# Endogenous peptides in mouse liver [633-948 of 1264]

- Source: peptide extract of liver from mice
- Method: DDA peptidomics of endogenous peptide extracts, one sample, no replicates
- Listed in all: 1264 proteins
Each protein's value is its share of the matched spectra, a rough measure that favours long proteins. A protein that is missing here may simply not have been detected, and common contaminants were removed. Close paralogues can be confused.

| Rank | Gene | Accession | Protein | Abundance (%) |
| --- | --- | --- | --- | --- |
| 633 | Dek | Q7TNV0 | Protein DEK | 0.033 |
| 634 | Pygm | Q9WUB3 | Glycogen phosphorylase, muscle form | 0.033 |
| 635 | H2az1 | P0C0S6 | Histone H2A.Z | 0.033 |
| 636 | Sipa1 | P46062 | Signal-induced proliferation-associated protein 1 | 0.033 |
| 637 | Rpl26 | P61255 | Large ribosomal subunit protein uL24 | 0.033 |
| 638 | Pcca | Q91ZA3 | Propionyl-CoA carboxylase alpha chain, mitochondrial | 0.033 |
| 639 | Q91WE4 | Q91WE4 | UPF0729 protein C18orf32 homolog | 0.033 |
| 640 | Xrcc6 | P23475 | X-ray repair cross-complementing protein 6 | 0.033 |
| 641 | Snrpg | P62309 | Small nuclear ribonucleoprotein G | 0.033 |
| 642 | Hsd11b1 | P50172 | 11-beta-hydroxysteroid dehydrogenase 1 | 0.033 |
| 643 | Aldh3a2 | P47740 | Aldehyde dehydrogenase family 3 member A2 | 0.033 |
| 644 | Ndufc1 | Q9CQY9 | NADH dehydrogenase [ubiquinone] 1 subunit C1, mitochondrial | 0.033 |
| 645 | Cyp2u1 | Q9CX98 | Cytochrome P450 2U1 | 0.033 |
| 646 | Gls2 | Q571F8 | Glutaminase liver isoform, mitochondrial | 0.033 |
| 647 | Gpt | Q8QZR5 | Alanine aminotransferase 1 | 0.033 |
| 648 | Gart | Q64737 | Trifunctional purine biosynthetic protein adenosine-3 | 0.033 |
| 649 | Pdxk | Q8K183 | Pyridoxal kinase | 0.033 |
| 650 | Acp5 | Q05117 | Tartrate-resistant acid phosphatase type 5 | 0.033 |
| 651 | Serpinb9 | O08797 | Leukocyte elastase inhibitor | 0.033 |
| 652 | Anapc7 | Q9WVM3 | Anaphase-promoting complex subunit 7 | 0.033 |
| 653 | Gstm6 | O35660 | Glutathione S-transferase Mu 6 | 0.033 |
| 654 | Tmbim6 | Q9D2C7 | Bax inhibitor 1 | 0.033 |
| 655 | Map4 | P27546 | Microtubule-associated protein 4 | 0.033 |
| 656 | Rtn3 | Q9ES97 | Reticulon-3 | 0.033 |
| 657 | Arpc4 | P59999 | Actin-related protein 2/3 complex subunit 4 | 0.033 |
| 658 | G3bp1 | P97855 | Ras GTPase-activating protein-binding protein 1 | 0.033 |
| 659 | Mphosph6 | Q9D1Q1 | M-phase phosphoprotein 6 | 0.033 |
| 660 | Nap1l4 | Q78ZA7 | Nucleosome assembly protein 1-like 4 | 0.033 |
| 661 | Agpat2 | Q8K3K7 | 1-acyl-sn-glycerol-3-phosphate acyltransferase beta | 0.031 |
| 662 | Slc27a2 | O35488 | Long-chain fatty acid transport protein 2 | 0.031 |
| 663 | Rps6 | P62754 | Small ribosomal subunit protein eS6 | 0.031 |
| 664 | Eif1 | P48024 | Eukaryotic translation initiation factor 1 | 0.031 |
| 665 | Idh1 | O88844 | Isocitrate dehydrogenase [NADP] cytoplasmic | 0.031 |
| 666 | Cyb5r3 | Q9DCN2 | NADH-cytochrome b5 reductase 3 | 0.031 |
| 667 | Tmt1a3 | G3X9G9 | Thiol methyltransferase 1A3 | 0.031 |
| 668 | Nlrx1 | Q3TL44 | NLR family member X1 | 0.031 |
| 669 | Dpyd | Q8CHR6 | Dihydropyrimidine dehydrogenase [NADP(+)] | 0.031 |
| 670 | Pcyt2 | Q922E4 | Ethanolamine-phosphate cytidylyltransferase | 0.031 |
| 671 | Lactb | Q9EP89 | Serine beta-lactamase-like protein LACTB, mitochondrial | 0.031 |
| 672 | Proz | Q9CQW3 | Vitamin K-dependent protein Z | 0.031 |
| 673 | Cbr4 | Q91VT4 | 3-oxoacyl-[acyl-carrier-protein] reductase | 0.031 |
| 674 | Thoc5 | Q8BKT7 | THO complex subunit 5 homolog | 0.031 |
| 675 | Rpl34 | Q9D1R9 | Large ribosomal subunit protein eL34 | 0.031 |
| 676 | Pigs | Q6PD26 | GPI-anchor transamidase component PIGS | 0.031 |
| 677 | Acsf2 | Q8VCW8 | Medium-chain acyl-CoA ligase ACSF2, mitochondrial | 0.031 |
| 678 | Coq4 | Q8BGB8 | Ubiquinone biosynthesis protein COQ4 homolog, mitochondrial | 0.031 |
| 679 | H6pd | Q8CFX1 | GDH/6PGL endoplasmic bifunctional protein | 0.031 |
| 680 | Napg | Q9CWZ7 | Gamma-soluble NSF attachment protein | 0.031 |
| 681 | Ca5a | P23589 | Carbonic anhydrase 5A, mitochondrial | 0.031 |
| 682 | Pten | O08586 | Phosphatidylinositol 3,4,5-trisphosphate 3-phosphatase and dual-specificity protein phosphatase PTEN | 0.031 |
| 683 | Rpn2 | Q9DBG6 | Dolichyl-diphosphooligosaccharide--protein glycosyltransferase subunit 2 | 0.031 |
| 684 | Eif3c | Q8R1B4 | Eukaryotic translation initiation factor 3 subunit C | 0.031 |
| 685 | Tmem242 | Q8VCR3 | Transmembrane protein 242 | 0.031 |
| 686 | Gpx1 | P11352 | Glutathione peroxidase 1 | 0.031 |
| 687 | Fbxo9 | Q8BK06 | F-box only protein 9 | 0.031 |
| 688 | Ddah1 | Q9CWS0 | N(G),N(G)-dimethylarginine dimethylaminohydrolase 1 | 0.031 |
| 689 | Cds2 | Q99L43 | Phosphatidate cytidylyltransferase 2 | 0.031 |
| 690 | Acaa1a | Q921H8 | 3-ketoacyl-CoA thiolase A, peroxisomal | 0.028 |
| 691 | Ndufa1 | O35683 | NADH dehydrogenase [ubiquinone] 1 alpha subcomplex subunit 1 | 0.028 |
| 692 | Ptbp1 | P17225 | Polypyrimidine tract-binding protein 1 | 0.028 |
| 693 | Ca2 | P00920 | Carbonic anhydrase 2 | 0.028 |
| 694 | Psmc6 | P62334 | 26S proteasome regulatory subunit 10B | 0.028 |
| 695 | Dcakd | Q8BHC4 | Dephospho-CoA kinase domain-containing protein | 0.028 |
| 696 | Ndufb4 | Q9CQC7 | NADH dehydrogenase [ubiquinone] 1 beta subcomplex subunit 4 | 0.028 |
| 697 | Mrps30 | Q9D0G0 | Large ribosomal subunit protein mL65 | 0.028 |
| 698 | Acot13 | Q9CQR4 | Acyl-coenzyme A thioesterase 13 | 0.028 |
| 699 | Sars1 | P26638 | Serine--tRNA ligase, cytoplasmic | 0.028 |
| 700 | Cxxc1 | Q9CWW7 | CXXC-type zinc finger protein 1 | 0.028 |
| 701 | Apoa4 | P06728 | Apolipoprotein A-IV | 0.028 |
| 702 | Tmed3 | Q78IS1 | Transmembrane emp24 domain-containing protein 3 | 0.028 |
| 703 | Cyp2c37 | P56654 | Cytochrome P450 2C37 | 0.028 |
| 704 | Pabpc4 | Q99LF8 | Polyadenylate-binding protein | 0.028 |
| 705 | Hectd3 | Q3U487 | E3 ubiquitin-protein ligase HECTD3 | 0.028 |
| 706 | Ypel5 | P62700 | Protein yippee-like 5 | 0.028 |
| 707 | Arpp19 | P56212 | cAMP-regulated phosphoprotein 19 | 0.028 |
| 708 | Spcs3 | Q6ZWQ7 | Signal peptidase complex subunit 3 | 0.028 |
| 709 | Cyp4v2 | Q9DBW0 | Cytochrome P450 4V2 | 0.028 |
| 710 | Cyp2d26 | Q8CIM7 | Cytochrome P450 2D26 | 0.028 |
| 711 | Lgmn | O89017 | Legumain | 0.028 |
| 712 | Iqgap1 | Q9JKF1 | Ras GTPase-activating-like protein IQGAP1 | 0.028 |
| 713 | Slc35e1 | Q8CD26 | Solute carrier family 35 member E1 | 0.028 |
| 714 | Mthfs | Q9D110 | 5-formyltetrahydrofolate cyclo-ligase | 0.028 |
| 715 | Rps14 | P62264 | Small ribosomal subunit protein uS11 | 0.028 |
| 716 | Slc25a3 | Q8VEM8 | Solute carrier family 25 member 3 | 0.028 |
| 717 | Shmt1 | P50431 | Serine hydroxymethyltransferase, cytosolic | 0.028 |
| 718 | Chd4 | Q6PDQ2 | Chromodomain-helicase-DNA-binding protein 4 | 0.028 |
| 719 | Nrbp2 | Q91V36 | Nuclear receptor-binding protein 2 | 0.028 |
| 720 | Etfb | Q9DCW4 | Electron transfer flavoprotein subunit beta | 0.028 |
| 721 | Tufm | Q8BFR5 | Elongation factor Tu, mitochondrial | 0.028 |
| 722 | Mdh1 | P14152 | Malate dehydrogenase, cytoplasmic | 0.028 |
| 723 | Coasy | Q9DBL7 | Bifunctional coenzyme A synthase | 0.028 |
| 724 | Rae1 | Q8C570 | mRNA export factor | 0.028 |
| 725 | Slx9 | P58468 | Ribosome biogenesis protein SLX9 homolog | 0.028 |
| 726 | Pm20d2 | A3KG59 | Xaa-Arg dipeptidase | 0.028 |
| 727 | Acbd3 | Q8BMP6 | Golgi resident protein GCP60 | 0.028 |
| 728 | Cr1l | Q64735 | Complement component receptor 1-like protein | 0.026 |
| 729 | Rpl5 | P47962 | Large ribosomal subunit protein uL18 | 0.026 |
| 730 | Pds5b | Q4VA53 | Sister chromatid cohesion protein PDS5 homolog B | 0.026 |
| 731 | Snx3 | O70492 | Sorting nexin-3 | 0.026 |
| 732 | Letmd1 | Q924L1 | LETM1 domain-containing protein 1 | 0.026 |
| 733 | Pak4 | Q8BTW9 | Serine/threonine-protein kinase PAK 4 | 0.026 |
| 734 | Ldhd | Q7TNG8 | Probable D-lactate dehydrogenase, mitochondrial | 0.026 |
| 735 | Nme1 | P15532 | Nucleoside diphosphate kinase A | 0.026 |
| 736 | Rpl18a | P62717 | Large ribosomal subunit protein eL20 | 0.026 |
| 737 | Ndufb11 | O09111 | NADH dehydrogenase [ubiquinone] 1 beta subcomplex subunit 11, mitochondrial | 0.026 |
| 738 | Map2k1 | P31938 | Dual specificity mitogen-activated protein kinase kinase 1 | 0.026 |
| 739 | Gss | P51855 | Glutathione synthetase | 0.026 |
| 740 | Sdhaf1 | Q3U276 | Succinate dehydrogenase assembly factor 1, mitochondrial | 0.026 |
| 741 | Yars2 | Q8BYL4 | Tyrosine--tRNA ligase, mitochondrial | 0.026 |
| 742 | Snrnp40 | Q6PE01 | U5 small nuclear ribonucleoprotein 40 kDa protein | 0.026 |
| 743 | Usp8 | Q80U87 | Ubiquitin carboxyl-terminal hydrolase 8 | 0.026 |
| 744 | Slc25a16 | Q8C0K5 | Solute carrier family 25 member 16 | 0.026 |
| 745 | Mcee | Q9D1I5 | Methylmalonyl-CoA epimerase, mitochondrial | 0.026 |
| 746 | Cbln1 | Q9R171 | Cerebellin-1 | 0.026 |
| 747 | Mcat | Q8R3F5 | Malonyl-CoA-acyl carrier protein transacylase, mitochondrial | 0.026 |
| 748 | Prrc1 | Q3UPH1 | Protein PRRC1 | 0.026 |
| 749 | Pkm | P52480 | Pyruvate kinase PKM | 0.026 |
| 750 | Gsta4 | P24472 | Glutathione S-transferase A4 | 0.026 |
| 751 | Vapb | Q9QY76 | Vesicle-associated membrane protein-associated protein B | 0.026 |
| 752 | Fxn | O35943 | Frataxin, mitochondrial | 0.026 |
| 753 | Ghr | P16882 | Growth hormone receptor | 0.026 |
| 754 | Dnase2 | P56542 | Deoxyribonuclease-2-alpha | 0.026 |
| 755 | Hacl1 | Q9QXE0 | 2-hydroxyacyl-CoA lyase 1 | 0.026 |
| 756 | Ensa | P60840 | Alpha-endosulfine | 0.026 |
| 757 | Phkg2 | Q9DB30 | Phosphorylase b kinase gamma catalytic chain, liver/testis isoform | 0.026 |
| 758 | Sgpl1 | Q8R0X7 | Sphingosine-1-phosphate lyase 1 | 0.026 |
| 759 | Cyp3a13 | Q64464 | Cytochrome P450 3A13 | 0.026 |
| 760 | Eif4ebp2 | P70445 | Eukaryotic translation initiation factor 4E-binding protein 2 | 0.026 |
| 761 | Mov10 | P23249 | Putative helicase MOV-10 | 0.026 |
| 762 | Rnps1 | Q99M28 | RNA-binding protein with serine-rich domain 1 | 0.026 |
| 763 | Psme1 | P97371 | Proteasome activator complex subunit 1 | 0.026 |
| 764 | Fah | P35505 | Fumarylacetoacetase | 0.026 |
| 765 | Tars1 | Q9D0R2 | Threonine--tRNA ligase 1, cytoplasmic | 0.024 |
| 766 | Aspdh | Q9DCQ2 | Aspartate dehydrogenase domain-containing protein | 0.024 |
| 767 | Serpind1 | P49182 | Heparin cofactor 2 | 0.024 |
| 768 | Fgb | Q8K0E8 | Fibrinogen beta chain | 0.024 |
| 769 | Galk2 | Q68FH4 | N-acetylgalactosamine kinase | 0.024 |
| 770 | Ncl | P09405 | Nucleolin | 0.024 |
| 771 | Idi1 | P58044 | Isopentenyl-diphosphate Delta-isomerase 1 | 0.024 |
| 772 | Aifm2 | Q8BUE4 | Ferroptosis suppressor protein 1 | 0.024 |
| 773 | Dnajc19 | Q9CQV7 | Mitochondrial import inner membrane translocase subunit TIM14 | 0.024 |
| 774 | Entpd5 | Q9WUZ9 | Ectonucleoside triphosphate diphosphohydrolase 5 | 0.024 |
| 775 | Rars2 | Q3U186 | Probable arginine--tRNA ligase, mitochondrial | 0.024 |
| 776 | Stbd1 | Q8C7E7 | Starch-binding domain-containing protein 1 | 0.024 |
| 777 | Lrp1 | Q91ZX7 | Prolow-density lipoprotein receptor-related protein 1 | 0.024 |
| 778 | Gpam | Q61586 | Glycerol-3-phosphate acyltransferase 1, mitochondrial | 0.024 |
| 779 | Errfi1 | Q99JZ7 | ERBB receptor feedback inhibitor 1 | 0.024 |
| 780 | Gys2 | Q8VCB3 | Glycogen [starch] synthase, liver | 0.024 |
| 781 | Psmc2 | P46471 | 26S proteasome regulatory subunit 7 | 0.024 |
| 782 | Arfgap3 | Q9D8S3 | ADP-ribosylation factor GTPase-activating protein 3 | 0.024 |
| 783 | Hdlbp | Q8VDJ3 | Vigilin | 0.024 |
| 784 | Septin2 | P42208 | Septin-2 | 0.024 |
| 785 | Ppp1cb | P62141 | Serine/threonine-protein phosphatase PP1-beta catalytic subunit | 0.024 |
| 786 | Otub1 | Q7TQI3 | Ubiquitin thioesterase OTUB1 | 0.024 |
| 787 | Eny2 | Q9JIX0 | Transcription and mRNA export factor ENY2 | 0.024 |
| 788 | Acer3 | Q9D099 | Alkaline ceramidase 3 | 0.024 |
| 789 | Etf1 | Q8BWY3 | Eukaryotic peptide chain release factor subunit 1 | 0.024 |
| 790 | Lgalsl | Q8VED9 | Galectin-related protein | 0.024 |
| 791 | Sec16b | Q91XT4 | Protein transport protein Sec16B | 0.024 |
| 792 | Gjb1 | P28230 | Gap junction beta-1 protein | 0.024 |
| 793 | Mtpn | P62774 | Myotrophin | 0.024 |
| 794 | Fpgs | P48760 | Folylpolyglutamate synthase, mitochondrial | 0.024 |
| 795 | Nolc1 | E9Q5C9 | Nucleolar and coiled-body phosphoprotein 1 | 0.024 |
| 796 | Npm1 | Q61937 | Nucleophosmin | 0.024 |
| 797 | Cdc40 | Q9DC48 | Pre-mRNA-processing factor 17 | 0.024 |
| 798 | Mta2 | Q9R190 | Metastasis-associated protein MTA2 | 0.024 |
| 799 | Farsb | Q9WUA2 | Phenylalanine--tRNA ligase beta subunit | 0.024 |
| 800 | Vwa5a | Q99KC8 | von Willebrand factor A domain-containing protein 5A | 0.024 |
| 801 | Idh3g | P70404 | Isocitrate dehydrogenase [NAD] subunit gamma 1, mitochondrial | 0.024 |
| 802 | Clpb | Q60649 | Mitochondrial disaggregase | 0.024 |
| 803 | Cfb | P04186 | Complement factor B | 0.024 |
| 804 | Nploc4 | P60670 | Nuclear protein localization protein 4 homolog | 0.024 |
| 805 | Ndufaf4 | Q9D1H6 | NADH dehydrogenase [ubiquinone] 1 alpha subcomplex assembly factor 4 | 0.024 |
| 806 | Eif2s3x | Q9Z0N1 | Eukaryotic translation initiation factor 2 subunit 3, X-linked | 0.024 |
| 807 | Nat8 | Q9JIY7 | N-acetyltransferase 8 | 0.024 |
| 808 | Rpl37 | Q9D823 | Large ribosomal subunit protein eL37 | 0.024 |
| 809 | Ube2d3 | P61079 | Ubiquitin-conjugating enzyme E2 D3 | 0.024 |
| 810 | Taldo1 | Q93092 | Transaldolase | 0.024 |
| 811 | Pla2g15 | Q8VEB4 | Lysosomal phospholipase A and acyltransferase | 0.021 |
| 812 | Nudt4 | Q8R2U6 | Diphosphoinositol polyphosphate phosphohydrolase 2 | 0.021 |
| 813 | Qprt | Q91X91 | Nicotinate-nucleotide pyrophosphorylase [carboxylating] | 0.021 |
| 814 | Haao | Q78JT3 | 3-hydroxyanthranilate 3,4-dioxygenase | 0.021 |
| 815 | Mecr | Q9DCS3 | Enoyl-[acyl-carrier-protein] reductase, mitochondrial | 0.021 |
| 816 | Hmga1 | P17095 | High mobility group protein HMG-I/HMG-Y | 0.021 |
| 817 | Cpt2 | P52825 | Carnitine O-palmitoyltransferase 2, mitochondrial | 0.021 |
| 818 | Eif2s2 | Q99L45 | Eukaryotic translation initiation factor 2 subunit 2 | 0.021 |
| 819 | Ces1c | P23953 | Carboxylesterase 1C | 0.021 |
| 820 | Tppp | Q7TQD2 | Tubulin polymerization-promoting protein | 0.021 |
| 821 | Serpina1d | Q00897 | Alpha-1-antitrypsin 1-4 | 0.021 |
| 822 | Tm6sf2 | Q8R1J1 | Transmembrane 6 superfamily member 2 | 0.021 |
| 823 | Eif5 | P59325 | Eukaryotic translation initiation factor 5 | 0.021 |
| 824 | Eif2s3y | Q9Z0N2 | Eukaryotic translation initiation factor 2 subunit 3, Y-linked | 0.021 |
| 825 | Atp6v1h | Q8BVE3 | V-type proton ATPase subunit H | 0.021 |
| 826 | Fuom | Q8R2K1 | Fucose mutarotase | 0.021 |
| 827 | Usf1 | Q61069 | Upstream stimulatory factor 1 | 0.021 |
| 828 | Zmpste24 | Q80W54 | CAAX prenyl protease 1 homolog | 0.021 |
| 829 | Lyrm9 | Q3UN90 | LYR motif-containing protein 9 | 0.021 |
| 830 | Amt | Q8CFA2 | Aminomethyltransferase, mitochondrial | 0.021 |
| 831 | Psmd12 | Q9D8W5 | 26S proteasome non-ATPase regulatory subunit 12 | 0.021 |
| 832 | Egfr | Q01279 | Epidermal growth factor receptor | 0.021 |
| 833 | Serpinb1a | Q9D154 | Leukocyte elastase inhibitor A | 0.021 |
| 834 | Ndufa5 | Q9CPP6 | NADH dehydrogenase [ubiquinone] 1 alpha subcomplex subunit 5 | 0.021 |
| 835 | Naga | Q9QWR8 | Alpha-N-acetylgalactosaminidase | 0.021 |
| 836 | Nudt6 | Q8CH40 | Nucleoside diphosphate-linked moiety X motif 6 | 0.021 |
| 837 | Nherf1 | P70441 | Na(+)/H(+) exchange regulatory cofactor NHE-RF1 | 0.021 |
| 838 | Decr1 | Q9CQ62 | 2,4-dienoyl-CoA reductase [(3E)-enoyl-CoA-producing], mitochondrial | 0.021 |
| 839 | Rmdn1 | Q9DCV4 | Regulator of microtubule dynamics protein 1 | 0.021 |
| 840 | Copz1 | P61924 | Coatomer subunit zeta-1 | 0.021 |
| 841 | Chmp2b | Q8BJF9 | Charged multivesicular body protein 2b | 0.021 |
| 842 | Stard10 | Q9JMD3 | START domain-containing protein 10 | 0.021 |
| 843 | Fcf1 | Q9CTH6 | rRNA-processing protein FCF1 homolog | 0.021 |
| 844 | Aldh6a1 | Q9EQ20 | Methylmalonate-semialdehyde/malonate-semialdehyde dehydrogenase [acylating], mitochondrial | 0.021 |
| 845 | Ppia | P17742 | Peptidyl-prolyl cis-trans isomerase A | 0.021 |
| 846 | Ttpa | Q8BWP5 | Alpha-tocopherol transfer protein | 0.021 |
| 847 | Dynll2 | Q9D0M5 | Dynein light chain 2, cytoplasmic | 0.021 |
| 848 | Tomm40 | Q9QYA2 | Mitochondrial import receptor subunit TOM40 homolog | 0.021 |
| 849 | H2bc12 | Q8CGP1 | Histone H2B type 1-K | 0.021 |
| 850 | Cmas | Q99KK2 | N-acylneuraminate cytidylyltransferase | 0.021 |
| 851 | Idh2 | P54071 | Isocitrate dehydrogenase [NADP], mitochondrial | 0.019 |
| 852 | Gm6793 | B2RXM2 | Heterogeneous nuclear ribonucleoprotein A3 | 0.019 |
| 853 | Rpl23 | P62830 | Large ribosomal subunit protein uL14 | 0.019 |
| 854 | Itga2b | Q9QUM0 | Integrin alpha-IIb | 0.019 |
| 855 | Trap1 | Q9CQN1 | Heat shock protein 75 kDa, mitochondrial | 0.019 |
| 856 | Cwc27 | Q3TKY6 | Spliceosome-associated protein CWC27 homolog | 0.019 |
| 857 | Hspa1b | P17879 | Heat shock 70 kDa protein 1B | 0.019 |
| 858 | Gk | Q64516 | Glycerol kinase | 0.019 |
| 859 | Atp5mc1 | Q9CR84 | ATP synthase F(0) complex subunit C1, mitochondrial | 0.019 |
| 860 | Tubb5 | P99024 | Tubulin beta-5 chain | 0.019 |
| 861 | Snca | O55042 | Alpha-synuclein | 0.019 |
| 862 | Pcgf1 | Q8R023 | Polycomb group RING finger protein 1 | 0.019 |
| 863 | Lsm6 | P62313 | U6 snRNA-associated Sm-like protein LSm6 | 0.019 |
| 864 | Dcps | Q9DAR7 | m7GpppX diphosphatase | 0.019 |
| 865 | Rpl12 | P35979 | Large ribosomal subunit protein uL11 | 0.019 |
| 866 | Pon1 | P52430 | Serum paraoxonase/arylesterase 1 | 0.019 |
| 867 | Ces1e | Q64176 | Carboxylesterase 1E | 0.019 |
| 868 | Plin3 | Q9DBG5 | Perilipin-3 | 0.019 |
| 869 | Fam98a | Q3TJZ6 | Protein FAM98A | 0.019 |
| 870 | Rpl10 | Q6ZWV3 | Large ribosomal subunit protein uL16 | 0.019 |
| 871 | Mrpl51 | Q9CPY1 | Large ribosomal subunit protein mL51 | 0.019 |
| 872 | Idh3a | Q9D6R2 | Isocitrate dehydrogenase [NAD] subunit alpha, mitochondrial | 0.019 |
| 873 | Fads1 | Q920L1 | Acyl-CoA (8-3)-desaturase | 0.019 |
| 874 | Gckr | Q91X44 | Glucokinase regulatory protein | 0.019 |
| 875 | Tmem192 | Q9CXT7 | Transmembrane protein 192 | 0.019 |
| 876 | Canx | P35564 | Calnexin | 0.019 |
| 877 | Rpain | Q9CWY9 | RPA-interacting protein | 0.019 |
| 878 | Psmd2 | Q8VDM4 | 26S proteasome non-ATPase regulatory subunit 2 | 0.019 |
| 879 | Prcp | Q7TMR0 | Lysosomal Pro-X carboxypeptidase | 0.019 |
| 880 | Rdh7 | O88451 | Retinol dehydrogenase 7 | 0.019 |
| 881 | Ces1b | D3Z5G7 | Carboxylic ester hydrolase | 0.019 |
| 882 | Alg2 | Q9DBE8 | Alpha-1,3/1,6-mannosyltransferase ALG2 | 0.019 |
| 883 | A1cf | Q5YD48 | APOBEC1 complementation factor | 0.019 |
| 884 | Vps26a | P40336 | Vacuolar protein sorting-associated protein 26A | 0.019 |
| 885 | Usp15 | Q8R5H1 | Ubiquitin carboxyl-terminal hydrolase 15 | 0.019 |
| 886 | Acot3 | Q9QYR7 | Acyl-coenzyme A thioesterase 3 | 0.019 |
| 887 | Cast | P51125 | Calpastatin | 0.019 |
| 888 | Naprt | Q8CC86 | Nicotinate phosphoribosyltransferase | 0.019 |
| 889 | Ndufab1 | Q9CR21 | Acyl carrier protein, mitochondrial | 0.019 |
| 890 | Rps6ka1 | P18653 | Ribosomal protein S6 kinase alpha-1 | 0.019 |
| 891 | Gtpbp6 | Q3U6U5 | Putative GTP-binding protein 6 | 0.019 |
| 892 | Serpinb6 | Q60854 | Serpin B6 | 0.019 |
| 893 | Zfyve21 | Q8VCM3 | Zinc finger FYVE domain-containing protein 21 | 0.019 |
| 894 | Ranbp1 | P34022 | Ran-specific GTPase-activating protein | 0.019 |
| 895 | Naa50 | Q6PGB6 | N-alpha-acetyltransferase 50 | 0.019 |
| 896 | Aldh1a7 | O35945 | Aldehyde dehydrogenase, cytosolic 1 | 0.019 |
| 897 | Akap17a | A0AAA9WW07 | A-kinase anchoring protein 17A | 0.019 |
| 898 | Ppp3ca | P63328 | Protein phosphatase 3 catalytic subunit alpha | 0.019 |
| 899 | Macroh2a1 | Q9QZQ8 | Core histone macro-H2A.1 | 0.019 |
| 900 | Myo6 | Q64331 | Unconventional myosin-VI | 0.017 |
| 901 | Nomo1 | Q6GQT9 | BOS complex subunit NOMO1 | 0.017 |
| 902 | Gna12 | P27600 | Guanine nucleotide-binding protein subunit alpha-12 | 0.017 |
| 903 | Dmd | P11531 | Dystrophin | 0.017 |
| 904 | Npepl1 | Q6NSR8 | Probable aminopeptidase NPEPL1 | 0.017 |
| 905 | Nckap1 | P28660 | Nck-associated protein 1 | 0.017 |
| 906 | Noa1 | Q9JJG9 | Nitric oxide-associated protein 1 | 0.017 |
| 907 | Mtatp8 | P03930 | ATP synthase F(0) complex subunit 8 | 0.017 |
| 908 | Cox20 | Q9D7J4 | Cytochrome c oxidase assembly protein COX20, mitochondrial | 0.017 |
| 909 | Abcc2 | Q8VI47 | ATP-binding cassette sub-family C member 2 | 0.017 |
| 910 | Gbf1 | Q6DFZ1 | Golgi-specific brefeldin A-resistance guanine nucleotide exchange factor 1 | 0.017 |
| 911 | Fggy | A2AJL3 | FGGY carbohydrate kinase domain-containing protein | 0.017 |
| 912 | Cct6a | P80317 | T-complex protein 1 subunit zeta | 0.017 |
| 913 | Aldh8a1 | Q8BH00 | 2-aminomuconic semialdehyde dehydrogenase | 0.017 |
| 914 | Baat | Q91X34 | Bile acid-CoA:amino acid N-acyltransferase | 0.017 |
| 915 | Mybbp1a | Q7TPV4 | Myb-binding protein 1A | 0.017 |
| 916 | Aars1 | Q8BGQ7 | Alanine--tRNA ligase, cytoplasmic | 0.017 |
| 917 | Cmah | Q61419 | Cytidine monophosphate-N-acetylneuraminic acid hydroxylase | 0.017 |
| 918 | Gnb1 | P62874 | Guanine nucleotide-binding protein G(I)/G(S)/G(T) subunit beta-1 | 0.017 |
| 919 | Ddx3x | Q62167 | ATP-dependent RNA helicase DDX3X | 0.017 |
| 920 | Cert1 | Q9EQG9 | Ceramide transfer protein | 0.017 |
| 921 | Hsd3b7 | Q9EQC1 | 3 beta-hydroxysteroid dehydrogenase type 7 | 0.017 |
| 922 | Grina | Q9ESF4 | Protein lifeguard 1 | 0.017 |
| 923 | Qars1 | Q8BML9 | Glutamine--tRNA ligase | 0.017 |
| 924 | Ran | P62827 | GTP-binding nuclear protein Ran | 0.017 |
| 925 | Ifi204 | P0DOV2 | Interferon-activable protein 204 | 0.017 |
| 926 | Pid1 | Q3UBG2 | PTB-containing, cubilin and LRP1-interacting protein | 0.017 |
| 927 | Cct5 | P80316 | T-complex protein 1 subunit epsilon | 0.017 |
| 928 | Klhdc10 | Q6PAR0 | Kelch domain-containing protein 10 | 0.017 |
| 929 | Aqp9 | Q9JJJ3 | Aquaporin-9 | 0.017 |
| 930 | Chchd1 | Q9CQA6 | Small ribosomal subunit protein mS37 | 0.017 |
| 931 | Fem1c | Q8CEF1 | Protein fem-1 homolog C | 0.017 |
| 932 | Aspg | A0JNU3 | 60 kDa lysophospholipase | 0.017 |
| 933 | Abca6 | Q8K441 | ATP-binding cassette sub-family A member 6 | 0.017 |
| 934 | Anxa5 | P48036 | Annexin A5 | 0.017 |
| 935 | Itih1 | Q61702 | Inter-alpha-trypsin inhibitor heavy chain H1 | 0.017 |
| 936 | Scfd1 | Q8BRF7 | Sec1 family domain-containing protein 1 | 0.017 |
| 937 | Adipoq | Q60994 | Adiponectin | 0.017 |
| 938 | Ube2f | Q9CY34 | NEDD8-conjugating enzyme UBE2F | 0.017 |
| 939 | Cul2 | Q9D4H8 | Cullin-2 | 0.017 |
| 940 | Mrpl23 | O35972 | Large ribosomal subunit protein uL23m | 0.017 |
| 941 | Gne | Q91WG8 | Bifunctional UDP-N-acetylglucosamine 2-epimerase/N-acetylmannosamine kinase | 0.017 |
| 942 | Mrps15 | Q9DC71 | Small ribosomal subunit protein uS15m | 0.017 |
| 943 | Tysnd1 | Q9DBA6 | Peroxisomal leader peptide-processing protease | 0.017 |
| 944 | Nsdhl | Q9R1J0 | Sterol-4-alpha-carboxylate 3-dehydrogenase, decarboxylating | 0.017 |
| 945 | Tmpo | Q61029 | Lamina-associated polypeptide 2, isoforms beta/delta/epsilon/gamma | 0.017 |
| 946 | Ccar2 | Q8VDP4 | Cell cycle and apoptosis regulator protein 2 | 0.017 |
| 947 | Cluh | Q5SW19 | Clustered mitochondria protein homolog | 0.017 |
| 948 | Cdkn1b | P46414 | Cyclin-dependent kinase inhibitor 1B | 0.017 |